Gallus gallus STX18, Syntaxin-18

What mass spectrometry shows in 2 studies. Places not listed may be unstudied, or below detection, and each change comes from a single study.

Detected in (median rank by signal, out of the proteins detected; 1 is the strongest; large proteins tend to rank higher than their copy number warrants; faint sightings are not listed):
chondrogenic micromass culture	rank 2600 of 5900 (1 study)
liver	rank 3400 of 5300 (1 study)

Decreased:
day 6 vs day 1 of chondrogenic culture, in chondrogenic micromass cultures from chicken embryonic limb bud chondroprogenitor cells: 1.5× (n=3)